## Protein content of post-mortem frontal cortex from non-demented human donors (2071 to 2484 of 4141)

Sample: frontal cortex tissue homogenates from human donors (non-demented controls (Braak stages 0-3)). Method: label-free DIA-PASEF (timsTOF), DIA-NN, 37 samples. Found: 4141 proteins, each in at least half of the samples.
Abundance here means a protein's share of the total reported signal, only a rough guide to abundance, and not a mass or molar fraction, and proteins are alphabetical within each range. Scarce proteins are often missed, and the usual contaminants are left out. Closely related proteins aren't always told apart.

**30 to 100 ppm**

| gene name | name |
| --- | --- |
| ABCB8 | Mitochondrial potassium channel ATP-binding subunit |
| ABHD17B | Alpha/beta hydrolase domain-containing protein 17B |
| ABR | Active breakpoint cluster region-related protein |
| ACAA1 | 3-ketoacyl-CoA thiolase, peroxisomal |
| ACACA | Acetyl-CoA carboxylase 1 |
| ACTR10 | Actin-related protein 10 |
| ADA | Adenosine deaminase |
| ADGB | Androglobin |
| AGFG1 | Arf-GAP domain and FG repeat-containing protein 1 |
| AGT | Angiotensinogen |
| AHSG | Alpha-2-HS-glycoprotein |
| AIMP1 | Aminoacyl tRNA synthase complex-interacting multifunctional protein 1 |
| AIP | AH receptor-interacting protein |
| AKR7A3 | Aldo-keto reductase family 7 member A3 |
| ALDH3A2 | Aldehyde dehydrogenase family 3 member A2 |
| ANP32E | Acidic leucine-rich nuclear phosphoprotein 32 family member E |
| APBA1 | Amyloid-beta A4 precursor protein-binding family A member 1 |
| ARCN1 | Coatomer subunit delta |
| ARF6 | ADP-ribosylation factor 6 |
| ARFIP1 | Arfaptin-1 |
| ARHGAP21 | Rho GTPase-activating protein 21 |
| ARHGEF2 | Rho guanine nucleotide exchange factor 2 |
| ARMT1 | Damage-control phosphatase ARMT1 |
| ARPIN | Arpin |
| ARSB | Arylsulfatase B |
| ASPH | Aspartyl/asparaginyl beta-hydroxylase |
| ASTN1 | Astrotactin-1 |
| ATAD1 | Outer mitochondrial transmembrane helix translocase |
| ATG3 | Ubiquitin-like-conjugating enzyme ATG3 |
| ATP13A1 | Endoplasmic reticulum transmembrane helix translocase |
| ATP2C1 | Calcium-transporting ATPase type 2C member 1 |
| ATP6V1B1 | V-type proton ATPase subunit B, kidney isoform |
| B3GLCT | Beta-1,3-glucosyltransferase |
| BCAT2 | Branched-chain-amino-acid aminotransferase, mitochondrial |
| BCKDHA | 2-oxoisovalerate dehydrogenase subunit alpha, mitochondrial |
| BLOC1S2 | Biogenesis of lysosome-related organelles complex 1 subunit 2 |
| BPNT1 | 3'(2'),5'-bisphosphate nucleotidase 1 |
| BROX | BRO1 domain-containing protein BROX |
| BTBD8 | BTB/POZ domain-containing protein 8 |
| BTN2A1 | Butyrophilin subfamily 2 member A1 |
| C1QC | Complement C1q subcomponent subunit C |
| C2CD5 | C2 domain-containing protein 5 |
| C4BPA | C4b-binding protein alpha chain |
| CA14 | Carbonic anhydrase 14 |
| CA3 | Carbonic anhydrase 3 |
| CA4 | Carbonic anhydrase 4 |
| CAMK2D | Calcium/calmodulin-dependent protein kinase type II subunit delta |
| CAMK2G | Calcium/calmodulin-dependent protein kinase type II subunit gamma |
| CAMKK2 | Calcium/calmodulin-dependent protein kinase kinase 2 |
| CARM1 | Histone-arginine methyltransferase CARM1 |
| CCDC22 | Coiled-coil domain-containing protein 22 |
| CCDC93 | Coiled-coil domain-containing protein 93 |
| CCNY | Cyclin-Y |
| CDC42EP4 | Cdc42 effector protein 4 |
| CDIPT | CDP-diacylglycerol--inositol 3-phosphatidyltransferase |
| CDK5 | Cyclin-dependent kinase 5 |
| CELSR2 | Cadherin EGF LAG seven-pass G-type receptor 2 |
| CERS6 | Ceramide synthase 6 |
| CHI3L1 | Chitinase-3-like protein 1 |
| CHMP2A | Charged multivesicular body protein 2a |
| CHMP5 | Charged multivesicular body protein 5 |
| CKAP4 | Cytoskeleton-associated protein 4 |
| CLPB | Mitochondrial disaggregase |
| CLUH | Clustered mitochondria protein homolog |
| CNPY2 | Protein canopy homolog 2 |
| CNPY3 | Protein canopy homolog 3 |
| CNTNAP4 | Contactin-associated protein-like 4 |
| COA6 | Cytochrome c oxidase assembly factor 6 homolog |
| COL18A1 | Collagen alpha-1(XVIII) chain |
| COPS7A | COP9 signalosome complex subunit 7a |
| COQ10B | Coenzyme Q-binding protein COQ10 homolog B, mitochondrial |
| CORO7 | Coronin-7 |
| CP | Ceruloplasmin |
| CPNE2 | Copine-2 |
| CPNE8 | Copine-8 |
| CPOX | Oxygen-dependent coproporphyrinogen-III oxidase, mitochondrial |
| CPSF6 | Cleavage and polyadenylation specificity factor subunit 6 |
| CPT1A | Carnitine O-palmitoyltransferase 1, liver isoform |
| CPT2 | Carnitine O-palmitoyltransferase 2, mitochondrial |
| CRTAC1 | Cartilage acidic protein 1 |
| CSDE1 | Cold shock domain-containing protein E1 |
| CSE1L | Exportin-2 |
| CSNK1D | Casein kinase I isoform delta |
| CSNK1G3 | Casein kinase I isoform gamma-3 |
| CSNK2A2 | Casein kinase II subunit alpha' |
| CTH | Cystathionine gamma-lyase |
| CTNND2 | Catenin delta-2 |
| CTPS2 | CTP synthase 2 |
| CUTC | Copper homeostasis protein cutC homolog |
| CYTH1 | Cytohesin-1 |
| D2HGDH | D-2-hydroxyglutarate dehydrogenase, mitochondrial |
| DAAM1 | Disheveled-associated activator of morphogenesis 1 |
| DBT | Lipoamide acyltransferase component of branched-chain alpha-keto acid dehydrogenase complex, mitochondrial |
| DCTN4 | Dynactin subunit 4 |
| DDHD2 | Triacylglycerol hydrolase DDHD2 |
| DDI2 | Protein DDI1 homolog 2 |
| DDX6 | Probable ATP-dependent RNA helicase DDX6 |
| DENR | Density-regulated protein |
| DERA | Deoxyribose-phosphate aldolase |
| DFFA | DNA fragmentation factor subunit alpha |
| DHRS11 | Dehydrogenase/reductase SDR family member 11 |
| DHRS4 | Dehydrogenase/reductase SDR family member 4 |
| DMAC2L | ATP synthase subunit s, mitochondrial |
| DNAJB4 | DnaJ homolog subfamily B member 4 |
| DNAJC11 | DnaJ homolog subfamily C member 11 |
| DNAJC19 | Mitochondrial import inner membrane translocase subunit TIM14 |
| DYNLRB1 | Dynein light chain roadblock-type 1 |
| DYNLT3 | Dynein light chain Tctex-type 3 |
| EFEMP1 | EGF-containing fibulin-like extracellular matrix protein 1 |
| EHD2 | EH domain-containing protein 2 |
| EIF2S1 | Eukaryotic translation initiation factor 2 subunit 1 |
| EIF4A1 | Eukaryotic initiation factor 4A-I |
| EIF4G2 | Eukaryotic translation initiation factor 4 gamma 2 |
| EIF5 | Eukaryotic translation initiation factor 5 |
| EIPR1 | EARP and GARP complex-interacting protein 1 |
| ELAVL3 | ELAV-like protein 3 |
| EMC3 | ER membrane protein complex subunit 3 |
| EMILIN2 | EMILIN-2 |
| EML2 | Echinoderm microtubule-associated protein-like 2 |
| ENAH | Protein enabled homolog |
| ERAP1 | Endoplasmic reticulum aminopeptidase 1 |
| ERGIC3 | Endoplasmic reticulum-Golgi intermediate compartment protein 3 |
| EVL | Ena/VASP-like protein |
| EXOC4 | Exocyst complex component 4 |
| EXOG | Nuclease EXOG, mitochondrial |
| FAF1 | FAS-associated factor 1 |
| FAH | Fumarylacetoacetase |
| FAM171A2 | Protein FAM171A2 |
| FAM3C | Protein FAM3C |
| FBXL18 | F-box/LRR-repeat protein 18 |
| FKBP5 | Peptidyl-prolyl cis-trans isomerase FKBP5 |
| FN1 | Fibronectin |
| FRRS1L | DOMON domain-containing protein FRRS1L |
| FUNDC2 | FUN14 domain-containing protein 2 |
| FUS | RNA-binding protein FUS |
| GABBR2 | Gamma-aminobutyric acid type B receptor subunit 2 |
| GABRA1 | Gamma-aminobutyric acid receptor subunit alpha-1 |
| GART | Trifunctional purine biosynthetic protein adenosine-3 |
| GC | Vitamin D-binding protein |
| GDPGP1 | GDP-D-glucose phosphorylase 1 |
| GFPT1 | Glutamine--fructose-6-phosphate aminotransferase [isomerizing] 1 |
| GFRA2 | GDNF family receptor alpha-2 |
| GGA3 | ADP-ribosylation factor-binding protein GGA3 |
| GGPS1 | Geranylgeranyl pyrophosphate synthase |
| GGT5 | Glutathione hydrolase 5 proenzyme |
| GLIPR2 | Golgi-associated plant pathogenesis-related protein 1 |
| GLRX5 | Glutaredoxin-related protein 5, mitochondrial |
| GMDS | GDP-mannose 4,6 dehydratase |
| GMPPB | Mannose-1-phosphate guanylyltransferase catalytic subunit beta |
| GNPDA2 | Glucosamine-6-phosphate deaminase 2 |
| GORASP2 | Golgi reassembly-stacking protein 2 |
| GPC1 | Glypican-1 |
| GPRIN1 | G protein-regulated inducer of neurite outgrowth 1 |
| GPT2 | Alanine aminotransferase 2 |
| GRIA2 | Glutamate receptor 2 |
| GRM7 | Metabotropic glutamate receptor 7 |
| GRPEL1 | GrpE protein homolog 1, mitochondrial |
| HABP4 | Intracellular hyaluronan-binding protein 4 |
| HDAC2 | Histone deacetylase 2 |
| HDDC2 | 5'-deoxynucleotidase HDDC2 |
| HDGFL3 | Hepatoma-derived growth factor-related protein 3 |
| HIP1R | Huntingtin-interacting protein 1-related protein |
| HMBS | Porphobilinogen deaminase |
| HNRNPA3 | Heterogeneous nuclear ribonucleoprotein A3 |
| HNRNPAB | Heterogeneous nuclear ribonucleoprotein A/B |
| HSPBP1 | Hsp70-binding protein 1 |
| IBA57 | Iron-sulfur cluster assembly factor IBA57, mitochondrial |
| ICAM1 | Intercellular adhesion molecule 1 |
| IDI1 | Isopentenyl-diphosphate Delta-isomerase 1 |
| IGBP1 | Immunoglobulin-binding protein 1 |
| IGSF21 | Immunoglobulin superfamily member 21 |
| ILF2 | Interleukin enhancer-binding factor 2 |
| IQGAP1 | Ras GTPase-activating-like protein IQGAP1 |
| ISG15 | Ubiquitin-like protein ISG15 |
| ITGA6 | Integrin alpha-6 |
| JCHAIN | Immunoglobulin J chain |
| KCTD8 | BTB/POZ domain-containing protein KCTD8 |
| KIAA1671 | Uncharacterized protein KIAA1671 |
| KPNA4 | Importin subunit alpha-3 |
| L2HGDH | L-2-hydroxyglutarate dehydrogenase, mitochondrial |
| LCP1 | Plastin-2 |
| LGI3 | Leucine-rich repeat LGI family member 3 |
| LIN7C | Protein lin-7 homolog C |
| LIPA | Lysosomal acid lipase/cholesteryl ester hydrolase |
| LMO7 | LIM domain only protein 7 |
| LSM1 | U6 snRNA-associated Sm-like protein LSm1 |
| MACF1 | Microtubule-actin cross-linking factor 1, isoforms 1/2/3/4/5 |
| MAGOH/MAGOHB | Protein mago nashi homolog |
| MAIP1 | m-AAA protease-interacting protein 1, mitochondrial |
| MANF | Mesencephalic astrocyte-derived neurotrophic factor |
| MAP1S | Microtubule-associated protein 1S |
| MARK1 | Serine/threonine-protein kinase MARK1 |
| MBLAC1 | Metallo-beta-lactamase domain-containing protein 1 |
| MCCC1 | Methylcrotonoyl-CoA carboxylase subunit alpha, mitochondrial |
| MCRIP1 | Mapk-regulated corepressor-interacting protein 1 |
| MCTP1 | Multiple C2 and transmembrane domain-containing protein 1 |
| MCUR1 | Mitochondrial calcium uniporter regulator 1 |
| MEGF9 | Multiple epidermal growth factor-like domains protein 9 |
| MEMO1 | Protein MEMO1 |
| MFSD6 | Major facilitator superfamily domain-containing protein 6 |
| Mgu | Uroporphyrinogen-III synthase |
| MICU3 | Calcium uptake protein 3, mitochondrial |
| MINDY1 | Ubiquitin carboxyl-terminal hydrolase MINDY-1 |
| MINK1 | Misshapen-like kinase 1 |
| MLYCD | Malonyl-CoA decarboxylase, mitochondrial |
| MOB1B/MOB1A | MOB kinase activator 1B |
| MOB4 | MOB-like protein phocein |
| MOBP | Myelin-associated oligodendrocyte basic protein |
| MRPL15 | Large ribosomal subunit protein uL15m |
| MRPL17 | Large ribosomal subunit protein bL17m |
| MRPL39 | Large ribosomal subunit protein mL39 |
| MRPL53 | Large ribosomal subunit protein mL53 |
| MTCH1 | Mitochondrial carrier homolog 1 |
| MTDH | Protein LYRIC |
| MTOR | Serine/threonine-protein kinase mTOR |
| MTSS2 | Protein MTSS 2 |
| MTX2 | Metaxin-2 |
| MVD | Diphosphomevalonate decarboxylase |
| MYH10 | Myosin-10 |
| MYL12B/MYL12A | Myosin regulatory light chain 12B |
| NAA10 | N-alpha-acetyltransferase 10 |
| NAA15 | N-alpha-acetyltransferase 15, NatA auxiliary subunit |
| NAA20 | N-alpha-acetyltransferase 20 |
| NAA50 | N-alpha-acetyltransferase 50 |
| NAPRT | Nicotinate phosphoribosyltransferase |
| NARS2 | Asparaginyl-tRNA synthetase |
| NAT8L | N-acetylaspartate synthetase |
| NCK2 | Cytoplasmic protein NCK2 |
| NCOA7 | Nuclear receptor coactivator 7 |
| NHLRC2 | NHL repeat-containing protein 2 |
| NLGN3 | Neuroligin-3 |
| NLN | Neurolysin, mitochondrial |
| NMT1 | Glycylpeptide N-tetradecanoyltransferase 1 |
| NOL3 | Nucleolar protein 3 |
| NPC1 | NPC intracellular cholesterol transporter 1 |
| NPTX2 | Neuronal pentraxin-2 |
| NPY | Pro-neuropeptide Y |
| NRN1 | Neuritin |
| NRXN3 | Neurexin-3 |
| NSDHL | Sterol-4-alpha-carboxylate 3-dehydrogenase, decarboxylating |
| NT5E | 5'-nucleotidase |
| NUDT4 | Diphosphoinositol polyphosphate phosphohydrolase 2 |
| NUMB | Protein numb homolog |
| OPA3 | Optic atrophy 3 protein |
| OXA1L | Mitochondrial inner membrane protein OXA1L |
| PACSIN3 | Protein kinase C and casein kinase substrate in neurons protein 3 |
| PBXIP1 | Pre-B-cell leukemia transcription factor-interacting protein 1 |
| PCNP | PEST proteolytic signal-containing nuclear protein |
| PCSK2 | Neuroendocrine convertase 2 |
| PDLIM5 | PDZ and LIM domain protein 5 |
| PEX5L | PEX5-related protein |
| PFKFB2 | 6-phosphofructo-2-kinase/fructose-2,6-bisphosphatase 2 |
| PGAM2 | Phosphoglycerate mutase 2 |
| PGM5 | Phosphoglucomutase-like protein 5 |
| PGS1 | CDP-diacylglycerol--glycerol-3-phosphate 3-phosphatidyltransferase, mitochondrial |
| PHKA1 | Phosphorylase b kinase regulatory subunit alpha, skeletal muscle isoform |
| PI4K2A | Phosphatidylinositol 4-kinase type 2-alpha |
| PI4KA | Phosphatidylinositol 4-kinase alpha |
| PI4KB | Phosphatidylinositol 4-kinase beta |
| PISD | Phosphatidylserine decarboxylase proenzyme, mitochondrial |
| PLAA | Phospholipase A-2-activating protein |
| PLBD2 | Putative phospholipase B-like 2 |
| PLCG1 | 1-phosphatidylinositol 4,5-bisphosphate phosphodiesterase gamma-1 |
| PLCXD3 | PI-PLC X domain-containing protein 3 |
| PLXDC2 | Plexin domain-containing protein 2 |
| PLXNA2 | Plexin-A2 |
| PLXNB2 | Plexin-B2 |
| PMVK | Phosphomevalonate kinase |
| PNPLA6 | Patatin-like phospholipase domain-containing protein 6 |
| PPFIA3 | Liprin-alpha-3 |
| PPID | Peptidyl-prolyl cis-trans isomerase D |
| PPIH | Peptidyl-prolyl cis-trans isomerase H |
| PPIL1 | Peptidyl-prolyl cis-trans isomerase-like 1 |
| PPM1E | Protein phosphatase 1E |
| PPP1R11 | E3 ubiquitin-protein ligase PPP1R11 |
| PPP2R5A | Serine/threonine-protein phosphatase 2A 56 kDa regulatory subunit alpha isoform |
| PPP2R5B | Serine/threonine-protein phosphatase 2A 56 kDa regulatory subunit beta isoform |
| PPP2R5D | Serine/threonine-protein phosphatase 2A 56 kDa regulatory subunit delta isoform |
| PPP6R2 | Serine/threonine-protein phosphatase 6 regulatory subunit 2 |
| PRKCG | Protein kinase C gamma type |
| PRKRA | Interferon-inducible double-stranded RNA-dependent protein kinase activator A |
| PRMT1 | Protein arginine N-methyltransferase 1 |
| PSMD12 | 26S proteasome non-ATPase regulatory subunit 12 |
| PSMD14 | 26S proteasome non-ATPase regulatory subunit 14 |
| PSMD7 | 26S proteasome non-ATPase regulatory subunit 7 |
| PSMD9 | 26S proteasome non-ATPase regulatory subunit 9 |
| PTGR2 | Prostaglandin reductase 2 |
| PTPN23 | Tyrosine-protein phosphatase non-receptor type 23 |
| PTPRK | Receptor-type tyrosine-protein phosphatase kappa |
| PTPRN | Receptor-type tyrosine-protein phosphatase-like N |
| RAB37 | Ras-related protein Rab-37 |
| RAB8B | Ras-related protein Rab-8B |
| RDH13 | Retinol dehydrogenase 13 |
| RDH14 | Retinol dehydrogenase 14 |
| REEP1 | Receptor expression-enhancing protein 1 |
| RENBP | N-acylglucosamine 2-epimerase |
| REXO2 | Oligoribonuclease, mitochondrial |
| RFTN2 | Raftlin-2 |
| RIMOC1 | RAB7A-interacting MON1-CCZ1 complex subunit 1 |
| RMC1 | Regulator of MON1-CCZ1 complex |
| ROGDI | Protein rogdi homolog |
| RPL13 | Large ribosomal subunit protein eL13 |
| RPL15 | Large ribosomal subunit protein eL15 |
| RPL18A | Large ribosomal subunit protein eL20 |
| RPL23 | Large ribosomal subunit protein uL14 |
| RPL24 | Large ribosomal subunit protein eL24 |
| RPL31 | Large ribosomal subunit protein eL31 |
| RPL35 | Large ribosomal subunit protein uL29 |
| RPL9 | Large ribosomal subunit protein uL6 |
| RPN2 | Dolichyl-diphosphooligosaccharide--protein glycosyltransferase subunit 2 |
| RPS13 | Small ribosomal subunit protein uS15 |
| RPS17 | Small ribosomal subunit protein eS17 |
| RPS2 | Small ribosomal subunit protein uS5 |
| RPS6 | Small ribosomal subunit protein eS6 |
| RPS6KA2 | Ribosomal protein S6 kinase alpha-2 |
| RUSF1 | RUS family member 1 |
| SARNP | SAP domain-containing ribonucleoprotein |
| SCAMP2 | Secretory carrier-associated membrane protein 2 |
| SCD5 | Stearoyl-CoA desaturase 5 |
| SCG3 | Secretogranin-3 |
| SCRN2 | Secernin-2 |
| SCRN3 | Secernin-3 |
| SDSL | Serine dehydratase-like |
| SEC11C | Signal peptidase complex catalytic subunit SEC11C |
| SEC22B | Vesicle-trafficking protein SEC22b |
| SEC23A | Protein transport protein Sec23A |
| SEC31A | Protein transport protein Sec31A |
| SEZ6L | Seizure 6-like protein |
| SF3B3 | Splicing factor 3B subunit 3 |
| SH3KBP1 | SH3 domain-containing kinase-binding protein 1 |
| SHC3 | SHC-transforming protein 3 |
| SHMT2 | Serine hydroxymethyltransferase, mitochondrial |
| SLC16A1 | Monocarboxylate transporter 1 |
| SLC25A18 | Mitochondrial glutamate carrier 2 |
| SLC25A30 | Kidney mitochondrial carrier protein 1 |
| SLC30A9 | Proton-coupled zinc antiporter SLC30A9, mitochondrial |
| SLC32A1 | Vesicular inhibitory amino acid transporter |
| SLC7A14 | Solute carrier family 7 member 14 |
| SMS | Spermine synthase |
| SMYD5 | Protein-lysine N-trimethyltransferase SMYD5 |
| SNRPA | U1 small nuclear ribonucleoprotein A |
| SNTB1 | Beta-1-syntrophin |
| SNU13 | NHP2-like protein 1 |
| SORBS1 | Sorbin and SH3 domain-containing protein 1 |
| SORL1 | Sortilin-related receptor |
| SPARC | SPARC |
| SPATA20 | Spermatogenesis-associated protein 20 |
| SPCS2 | Signal peptidase complex subunit 2 |
| SPOCK2 | Testican-2 |
| SRCIN1 | SRC kinase signaling inhibitor 1 |
| SRP14 | Signal recognition particle 14 kDa protein |
| SRSF7 | Serine/arginine-rich splicing factor 7 |
| SSC5D | Soluble scavenger receptor cysteine-rich domain-containing protein SSC5D |
| STAT1 | Signal transducer and activator of transcription 1-alpha/beta |
| STOM | Stomatin |
| STOML2 | Stomatin-like protein 2, mitochondrial |
| STRBP | Spermatid perinuclear RNA-binding protein |
| STT3A | Dolichyl-diphosphooligosaccharide--protein glycosyltransferase subunit STT3A |
| STXBP3 | Syntaxin-binding protein 3 |
| STXBP5 | Syntaxin-binding protein 5 |
| STXBP5L | Syntaxin-binding protein 5-like |
| SUCLG2 | Succinate--CoA ligase [GDP-forming] subunit beta, mitochondrial |
| SUMF2 | Inactive C-alpha-formylglycine-generating enzyme 2 |
| SVOP | Synaptic vesicle 2-related protein |
| SYNGAP1 | Ras/Rap GTPase-activating protein SynGAP |
| SYNGR2 | Synaptogyrin-2 |
| SYNPO | Synaptopodin |
| SYT2 | Synaptotagmin-2 |
| SYT3 | Synaptotagmin-3 |
| TACC1 | Transforming acidic coiled-coil-containing protein 1 |
| TAMM41 | Phosphatidate cytidylyltransferase, mitochondrial |
| TANGO2 | Transport and Golgi organization protein 2 homolog |
| TATDN1 | Deoxyribonuclease TATDN1 |
| TBC1D9B | TBC1 domain family member 9B |
| TBCE | Tubulin-specific chaperone E |
| THEM6 | Protein THEM6 |
| THNSL1 | Threonine synthase-like 1 |
| THTPA | Thiamine-triphosphatase |
| TIGAR | Fructose-2,6-bisphosphatase TIGAR |
| TJP2 | Tight junction protein 2 |
| TKFC | Triokinase/FMN cyclase |
| TM9SF3 | Transmembrane 9 superfamily member 3 |
| TMEM132A | Transmembrane protein 132A |
| TMEM163 | Transmembrane protein 163 |
| TMEM177 | Transmembrane protein 177 |
| TMX1 | Thioredoxin-related transmembrane protein 1 |
| TOMM40 | Mitochondrial import receptor subunit TOM40 homolog |
| TPMT | Thiopurine S-methyltransferase |
| TPR | Nucleoprotein TPR |
| TRNT1 | CCA tRNA nucleotidyltransferase 1, mitochondrial |
| TSG101 | Tumor susceptibility gene 101 protein |
| TSPAN15 | Tetraspanin-15 |
| TTC7B | Tetratricopeptide repeat protein 7B |
| TWF1 | Twinfilin-1 |
| TXN2 | Thioredoxin, mitochondrial |
| UBAP2L | Ubiquitin-associated protein 2-like |
| UBL3 | Ubiquitin-like protein 3 |
| UCHL3 | Ubiquitin carboxyl-terminal hydrolase isozyme L3 |
| UFD1 | Ubiquitin recognition factor in ER-associated degradation protein 1 |
| UGT8 | 2-hydroxyacylsphingosine 1-beta-galactosyltransferase |
| UQCC2 | Ubiquinol-cytochrome c reductase complex assembly factor 2 |
| USP15 | Ubiquitin carboxyl-terminal hydrolase 15 |
| VPS13A | Intermembrane lipid transfer protein VPS13A |
| VPS13C | Intermembrane lipid transfer protein VPS13C |
| VPS4B | Vacuolar protein sorting-associated protein 4B |
| WASF2 | Actin-binding protein WASF2 |
| WASHC2C | WASH complex subunit 2C |
| WDR13 | WD repeat-containing protein 13 |
| WDR7 | WD repeat-containing protein 7 |
| WSB2 | WD repeat and SOCS box-containing protein 2 |
| XPO1 | Exportin-1 |
| YOD1 | Ubiquitin thioesterase OTU1 |
| ZDHHC5 | Palmitoyltransferase ZDHHC5 |
| ZYX | Zyxin |